Small integral membrane protein 12 (SMIM12) in Bos taurus

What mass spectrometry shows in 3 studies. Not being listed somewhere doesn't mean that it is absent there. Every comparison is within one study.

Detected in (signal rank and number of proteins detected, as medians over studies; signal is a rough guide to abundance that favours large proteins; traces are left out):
  granulosa cells: rank 2600 of 4100 (1 study)
  kidney: rank 3300 of 5200 (1 study)

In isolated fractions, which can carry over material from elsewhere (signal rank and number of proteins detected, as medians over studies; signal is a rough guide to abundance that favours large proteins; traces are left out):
  heart, mitochondria: rank 380 of 3500 (1 study)